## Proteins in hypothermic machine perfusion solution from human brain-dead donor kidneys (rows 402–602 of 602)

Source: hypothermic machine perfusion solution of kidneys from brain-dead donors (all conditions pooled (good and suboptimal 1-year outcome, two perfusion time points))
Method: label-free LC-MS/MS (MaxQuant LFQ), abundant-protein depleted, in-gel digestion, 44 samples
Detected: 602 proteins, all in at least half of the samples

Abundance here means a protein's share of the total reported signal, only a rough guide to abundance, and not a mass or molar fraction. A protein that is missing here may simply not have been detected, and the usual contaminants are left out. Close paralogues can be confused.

| Gene | Protein name | Amount (ppm) |
| --- | --- | --- |
| EFEMP1 | EGF-containing fibulin-like extracellular matrix protein 1 | 19 |
| GBE1 | 1,4-alpha-glucan-branching enzyme | 19 |
| CAPN2 | Calpain-2 catalytic subunit | 19 |
| SULT1A1/SULT1A2 | Sulfotransferase 1A1 | 19 |
| CPN1 | Carboxypeptidase N catalytic chain | 19 |
| C1QB | Complement C1q subcomponent subunit B | 19 |
| PF4 | Platelet factor 4 | 19 |
| GSTM2 | Glutathione S-transferase Mu 2 | 19 |
| PLS3 | Plastin-3 | 19 |
| MYH11 | Myosin-11 | 18 |
| TUBB2A/TUBB2B | Tubulin beta-2A chain | 18 |
| AHNAK | Neuroblast differentiation-associated protein AHNAK | 18 |
| APOA2 | Apolipoprotein A-II | 17 |
| ACLY | ATP-citrate synthase | 17 |
| USP14 | Ubiquitin carboxyl-terminal hydrolase 14 | 17 |
| FABP5 | Fatty acid-binding protein 5 | 17 |
| PAFAH1B1 | Platelet-activating factor acetylhydrolase IB subunit beta | 17 |
| ILK | Scaffold protein ILK | 16 |
| EZR | Ezrin | 16 |
| TNFSF12/TNFSF13 | Tumor necrosis factor ligand superfamily member 12 | 16 |
| ENPP2 | Autotaxin | 16 |
| BLVRA | Biliverdin reductase A | 16 |
| PZP | Pregnancy zone protein | 16 |
| PPP2R1A | Serine/threonine-protein phosphatase 2A 65 kDa regulatory subunit A alpha isoform | 15 |
| SNX6 | Sorting nexin-6 | 15 |
| PSMB3 | Proteasome subunit beta type-3 | 15 |
| C1RL | Complement C1r subcomponent-like protein | 15 |
| PPP1R7 | Protein phosphatase 1 regulatory subunit 7 | 15 |
| PLXDC2 | Plexin domain-containing protein 2 | 15 |
| AKR1C3 | Aldo-keto reductase family 1 member C3 | 15 |
| HK1 | Hexokinase-1 | 15 |
| AARS1 | Alanine--tRNA ligase, cytoplasmic | 15 |
| UBE2N | Ubiquitin-conjugating enzyme E2 N | 14 |
| DSP | Desmoplakin | 14 |
| UGDH | UDP-glucose 6-dehydrogenase | 14 |
| TWF2 | Twinfilin-2 | 14 |
| GPX3 | Glutathione peroxidase 3 | 14 |
| PLIN3 | Perilipin-3 | 13 |
| ADH1C | Alcohol dehydrogenase 1C | 13 |
| HSPB6 | Heat shock protein beta-6 | 13 |
| BTD | Biotinidase | 13 |
| DYNC1H1 | Cytoplasmic dynein 1 heavy chain 1 | 13 |
| P4HB | Protein disulfide-isomerase | 13 |
| BCHE | Cholinesterase | 13 |
| CA1 | Carbonic anhydrase 1 | 13 |
| POTEE/POTEF/POTEI/… | POTE ankyrin domain family member E | 13 |
| ALDH1L1 | Cytosolic 10-formyltetrahydrofolate dehydrogenase | 13 |
| NAXE | NAD(P)H-hydrate epimerase | 13 |
| CNN2 | Calponin-2 | 13 |
| PPIA | Peptidyl-prolyl cis-trans isomerase A | 13 |
| GGH | Gamma-glutamyl hydrolase | 13 |
| DAG1 | Dystroglycan 1 | 13 |
| GNAI2 | Guanine nucleotide-binding protein G(i) subunit alpha-2 | 13 |
| IGHV1OR15-1 | Immunoglobulin heavy variable 1/OR15-1 (non-functional) | 12 |
| TNC | Tenascin | 12 |
| CAPZA2 | F-actin-capping protein subunit alpha-2 | 12 |
| SEPTIN7 | Septin-7 | 12 |
| EPB42 | Protein 4.2 | 12 |
| LIPE | Hormone-sensitive lipase | 12 |
| HNRNPD | Heterogeneous nuclear ribonucleoprotein D0 | 12 |
| IGHV4-28 | Immunoglobulin heavy variable 4-28 | 12 |
| ACTR2 | Actin-related protein 2 | 12 |
| CAVIN3 | Caveolae-associated protein 3 | 12 |
| USP5 | Ubiquitin carboxyl-terminal hydrolase 5 | 12 |
| TXN | Thioredoxin | 11 |
| PSMA3 | Proteasome subunit alpha type-3 | 11 |
| FREM2 | FRAS1-related extracellular matrix protein 2 | 11 |
| DPP3 | Dipeptidyl peptidase 3 | 11 |
| TUBB6 | Tubulin beta-6 chain | 11 |
| DBNL | Drebrin-like protein | 11 |
| LGALS3BP | Galectin-3-binding protein | 11 |
| TNXB | Tenascin-X | 11 |
| PCOLCE | Procollagen C-endopeptidase enhancer 1 | 11 |
| TXNRD1 | Thioredoxin reductase 1, cytoplasmic | 11 |
| CBR3 | Carbonyl reductase [NADPH] 3 | 10 |
| PA2G4 | Proliferation-associated protein 2G4 | 10 |
| ACTR1A | Alpha-centractin | 10 |
| SRM | Spermidine synthase | 10 |
| OGN | Mimecan | 10 |
| SPR | Sepiapterin reductase | 10 |
| RAB5C | Ras-related protein Rab-5C | 9.9 |
| KRT8 | Keratin, type II cytoskeletal 8 | 9.9 |
| TNS1 | Tensin-1 | 9.8 |
| PRPS1/PRPS1L1 | Ribose-phosphate pyrophosphokinase 1 | 9.8 |
| YWHAB | 14-3-3 protein beta/alpha | 9.6 |
| PSMB1 | Proteasome subunit beta type-1 | 9.6 |
| NAP1L1 | Nucleosome assembly protein 1-like 1 | 9.4 |
| HPD | 4-hydroxyphenylpyruvate dioxygenase | 9.4 |
| BLMH | Bleomycin hydrolase | 9.4 |
| GLRX3 | Glutaredoxin-3 | 9.3 |
| PSMB2 | Proteasome subunit beta type-2 | 9.3 |
| CALR | Calreticulin | 9.2 |
| IGHV3-38 | Probable non-functional immunoglobulin heavy variable 3-38 | 8.7 |
| OLA1 | Obg-like ATPase 1 | 8.7 |
| RO60 | RNA-binding protein RO60 | 8.7 |
| CAPNS1 | Calpain small subunit 1 | 8.7 |
| PDLIM5 | PDZ and LIM domain protein 5 | 8.7 |
| PEBP1 | Phosphatidylethanolamine-binding protein 1 | 8.6 |
| GMFG | Glia maturation factor gamma | 8.6 |
| RPSA | Small ribosomal subunit protein uS2 | 8.6 |
| CCT6A | T-complex protein 1 subunit zeta | 8.5 |
| JUP | Junction plakoglobin | 8.5 |
| RAB7A | Ras-related protein Rab-7a | 8.4 |
| PCBP2 | Poly(rC)-binding protein 2 | 8.3 |
| GSTP1 | Glutathione S-transferase P | 8.3 |
| H2BC13/H2BC14/H2BC15/… | Histone H2B type 1-L | 8.2 |
| SNX2 | Sorting nexin-2 | 8.1 |
| EIF4A2 | Eukaryotic initiation factor 4A-II | 8.1 |
| FGL1 | Fibrinogen-like protein 1 | 8 |
| RAP1B/RAP1A/RAP1BL | Ras-related protein Rap-1b | 8 |
| CDH5 | Cadherin-5 | 8 |
| AEBP1 | Adipocyte enhancer-binding protein 1 | 7.9 |
| EPB41 | Protein 4.1 | 7.9 |
| KPNB1 | Importin subunit beta-1 | 7.9 |
| CAT | Catalase | 7.8 |
| SH3BGRL | Adapter SH3BGRL | 7.8 |
| PSMD5 | 26S proteasome non-ATPase regulatory subunit 5 | 7.7 |
| CFP | Properdin | 7.6 |
| RHOA/RHOC | Transforming protein RhoA | 7.6 |
| TPMT | Thiopurine S-methyltransferase | 7.4 |
| LCP1 | Plastin-2 | 7.4 |
| MAPRE1 | Microtubule-associated protein RP/EB family member 1 | 7.4 |
| SMOC1 | SPARC-related modular calcium-binding protein 1 | 7.2 |
| NRP1 | Neuropilin-1 | 7.2 |
| CFHR3 | Complement factor H-related protein 3 | 7.1 |
| PLIN1 | Perilipin-1 | 7.1 |
| SLC2A1 | Solute carrier family 2, facilitated glucose transporter member 1 | 7.1 |
| PCDH1 | Protocadherin-1 | 7.1 |
| APEX1 | DNA repair nuclease/redox regulator APEX1 | 6.9 |
| FERMT3 | Fermitin family homolog 3 | 6.9 |
| SARS1 | Serine--tRNA ligase, cytoplasmic | 6.9 |
| CYRIB | CYFIP-related Rac1 interactor B | 6.9 |
| PSME2 | Proteasome activator complex subunit 2 | 6.8 |
| CDC37 | Hsp90 co-chaperone Cdc37 | 6.8 |
| PSMD2 | 26S proteasome non-ATPase regulatory subunit 2 | 6.8 |
| CAVIN2 | Caveolae-associated protein 2 | 6.7 |
| TPI1 | Triosephosphate isomerase | 6.7 |
| PPP1R14A | Protein phosphatase 1 regulatory subunit 14A | 6.6 |
| GCLC | Glutamate--cysteine ligase catalytic subunit | 6.6 |
| TUBA4A | Tubulin alpha-4A chain | 6.6 |
| ENOPH1 | Enolase-phosphatase E1 | 6.6 |
| MAPK1 | Mitogen-activated protein kinase 1 | 6.5 |
| HNRNPU | Heterogeneous nuclear ribonucleoprotein U | 6.5 |
| TGM2 | Protein-glutamine gamma-glutamyltransferase 2 | 6.4 |
| APOD | Apolipoprotein D | 6.4 |
| DSG2 | Desmoglein-2 | 6.2 |
| NPM1 | Nucleophosmin | 6.1 |
| F7 | Coagulation factor VII | 6.1 |
| QSOX1 | Sulfhydryl oxidase 1 | 6 |
| NAPRT | Nicotinate phosphoribosyltransferase | 6 |
| ARPC3 | Actin-related protein 2/3 complex subunit 3 | 5.9 |
| GART | Trifunctional purine biosynthetic protein adenosine-3 | 5.9 |
| SBDS | Ribosome maturation protein SBDS | 5.9 |
| PSMB4 | Proteasome subunit beta type-4 | 5.8 |
| TKFC | Triokinase/FMN cyclase | 5.8 |
| HSPA12A | Heat shock 70 kDa protein 12A | 5.7 |
| RAN | GTP-binding nuclear protein Ran | 5.7 |
| ARF4 | ADP-ribosylation factor 4 | 5.6 |
| GPI | Glucose-6-phosphate isomerase | 5.6 |
| MYH10 | Myosin-10 | 5.5 |
| EEF1D | Elongation factor 1-delta | 5.5 |
| TPPP3 | Tubulin polymerization-promoting protein family member 3 | 5.4 |
| STAT1 | Signal transducer and activator of transcription 1-alpha/beta | 5.4 |
| SEPTIN11 | Septin-11 | 5.3 |
| MASP2 | Mannan-binding lectin serine protease 2 | 5.3 |
| SOD2 | Superoxide dismutase [Mn], mitochondrial | 5.3 |
| C1QA | Complement C1q subcomponent subunit A | 5.2 |
| PSMC3 | 26S proteasome regulatory subunit 6A | 5.2 |
| CRYZ | Quinone oxidoreductase | 5.1 |
| SSB | Lupus La protein | 4.8 |
| HNRNPH1/HNRNPH2 | Heterogeneous nuclear ribonucleoprotein H | 4.8 |
| H2AC14/H2AC12/H2AJ/… | Histone H2A type 1-J | 4.4 |
| VSIG4 | V-set and immunoglobulin domain-containing protein 4 | 4.4 |
| TPD52L2 | Tumor protein D54 | 4.3 |
| ARMT1 | Damage-control phosphatase ARMT1 | 4.2 |
| TXNDC17 | Thioredoxin domain-containing protein 17 | 4.2 |
| NHLRC2 | NHL repeat-containing protein 2 | 4.1 |
| XPO1 | Exportin-1 | 4.1 |
| PTN | Pleiotrophin | 4.1 |
| PURA | Transcriptional activator protein Pur-alpha | 4.1 |
| PRKAR2A | cAMP-dependent protein kinase type II-alpha regulatory subunit | 4 |
| ST14 | Suppressor of tumorigenicity 14 protein | 4 |
| HSPG2 | Basement membrane-specific heparan sulfate proteoglycan core protein | 4 |
| ARRB1 | Beta-arrestin-1 | 4 |
| TFPI | Tissue factor pathway inhibitor | 3.9 |
| NEO1 | Neogenin | 3.8 |
| GFPT1 | Glutamine--fructose-6-phosphate aminotransferase [isomerizing] 1 | 3.8 |
| PABPC1 | Polyadenylate-binding protein 1 | 3.6 |
| PROCR | Endothelial protein C receptor | 3.3 |
| POSTN | Periostin | 3.3 |
| DDC | Aromatic-L-amino-acid decarboxylase | 3.3 |
| TYMP | Thymidine phosphorylase | 3.2 |
| CCT4 | T-complex protein 1 subunit delta | 3.1 |
| CSE1L | Exportin-2 | 3.1 |
| SERPINA10 | Protein Z-dependent protease inhibitor | 3 |
| PRKAR1A | cAMP-dependent protein kinase type I-alpha regulatory subunit | 2.7 |
| CAB39 | Calcium-binding protein 39 | 2.6 |
| ADK | Adenosine kinase | 2.6 |
| CD109 | CD109 antigen | 2.5 |
| LRRC59 | Leucine-rich repeat-containing protein 59 | 2.5 |
| COPG1/COPG2 | Coatomer subunit gamma-1 | 1.8 |